Title: Chlorocebus sabaeus Acetoacetyl-CoA synthetase (AACS)

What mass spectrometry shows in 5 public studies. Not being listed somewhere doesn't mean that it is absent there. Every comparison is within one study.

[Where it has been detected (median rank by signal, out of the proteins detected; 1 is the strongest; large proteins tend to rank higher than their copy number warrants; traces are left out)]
- COS-7 cells — rank 1200 of 7900 (1 study)
- Vero E6 cells (Chlorocebus sabaeus with Severe acute respiratory syndrome coronavirus 2) — rank 1400 of 4300 (4 studies, 1100 to 2400)
- Vero E6 cells — rank 1700 of 5100 (2 studies, 1500 to 2000)